## Drosophila melanogaster Ltn1 – E3 ubiquitin-protein ligase listerin [Q9VW09]

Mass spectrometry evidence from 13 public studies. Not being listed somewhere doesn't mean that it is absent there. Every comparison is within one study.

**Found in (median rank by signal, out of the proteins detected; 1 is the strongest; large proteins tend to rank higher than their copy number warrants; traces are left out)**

* embryo	#260 of 1600 (1 study)
* midgut	#440 of 1900 (2 studies, 340 to 550)
* S2R+ cells	#670 of 4200 (1 study)
* testis	#1600 of 5700 (1 study)
* male accessory gland	#900 of 1600 (1 study)
* preblastoderm embryo extract	#1400 of 2500 (1 study)
* prepupa	#2800 of 6900 (1 study)
* whole body	#2600 of 4900 (2 studies, 1200 to 4000)
* larva	#3000 of 5100 (2 studies, 2700 to 3300)

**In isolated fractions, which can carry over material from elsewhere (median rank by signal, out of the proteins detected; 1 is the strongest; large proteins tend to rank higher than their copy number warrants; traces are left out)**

* S2 cells, lipid droplets	#1200 of 4100 (1 study)

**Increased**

* P. entomophila infection (16 h) vs uninfected, in dissected guts of adult female Drosophila melanogaster: 1.5x (n=5)